**PNP Purine nucleoside phosphorylase, Plasmodium falciparum**

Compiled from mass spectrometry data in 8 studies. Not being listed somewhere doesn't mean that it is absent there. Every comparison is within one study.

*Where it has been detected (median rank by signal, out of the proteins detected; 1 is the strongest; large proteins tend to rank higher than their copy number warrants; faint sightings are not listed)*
asexual blood stage (Plasmodium falciparum with Homo sapiens); rank 76 of 5900 (1 study)
ookinetes; rank 79 of 1400 (1 study)
cultured cells; rank 180 of 3500 (3 studies, 81 to 270)
stage V gametocytes; rank 160 of 2300 (1 study)
gametocytes; rank 1300 of 3300 (2 studies, 96 to 2500)

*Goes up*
Plasmodium falciparum gametocytes in cultured human red blood cells; GD1 knockout vs wild type, day 3: 1.6-fold (n=5)

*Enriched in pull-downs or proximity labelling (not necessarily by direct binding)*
anti-HA immunoprecipitates from Plasmodium falciparum DiCre clone II3 parasites in human erythrocytes at 16 h post-invasion; PfAP2-P-3HA pull-down vs control pull-down: 9.7-fold (n=3)